# TM2D1 – TM2 domain-containing protein 1, Homo sapiens

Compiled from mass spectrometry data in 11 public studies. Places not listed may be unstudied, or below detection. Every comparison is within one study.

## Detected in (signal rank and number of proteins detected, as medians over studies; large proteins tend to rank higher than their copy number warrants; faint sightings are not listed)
- anterior lens capsule  no. 2800 of 5500 (1 study)
- SK-MEL-28 cells  no. 6700 of 11000 (1 study)

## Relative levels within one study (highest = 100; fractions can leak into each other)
- biliary tract cancer cell lines 100, soft tissue cancer cell lines 96, thyroid cancer cells 71, liver cancer cell lines 70, down to pleura cancer cell lines 49
- SUM149PT cells 100, T47D cells 87, MDA-MB-157 cells 74, HCC1143 cells 72, down to MCF7 cells 50

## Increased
- DMAG-17 (3 days) vs untreated, in proliferative early-passage human IMR90 lung fibroblasts: 1.6x (n=3)
- day 8 vs day 0 of neuronal induction, 3D culture, in human ReNcell neural stem cells differentiated into neurons: 1.4x (n=2)
- day 18 vs day 0 of neuronal induction, 3D culture, in human ReNcell neural stem cells differentiated into neurons: 1.7x (n=2)

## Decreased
- hypoxia (1% O2, 1 week) vs normoxia (21% O2), in human HEK293 wild-type cells: 1.7x (n=3)
- DMAC1 knockout vs wild type, in human HEK293T cells: 2.1x (n=3)
- serum starvation (0.01% FBS, 1 day) vs complete medium, in proliferative early-passage human IMR90 lung fibroblasts: 1.5x (n=3)
- erdafitinib-resistant vs parental, in human JMSU1 bladder cancer cells: 2.5x (n=3)
- reconditioning with whole blood vs decellularized, in tissue-engineered human veins: 1.8x (n=15)

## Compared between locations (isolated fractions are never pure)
- nucleus vs whole cell input, in human neural stem cells: 1.6x higher (n=4)
- nucleus vs cytosol, in human neural stem cells: 1.9x higher (n=4)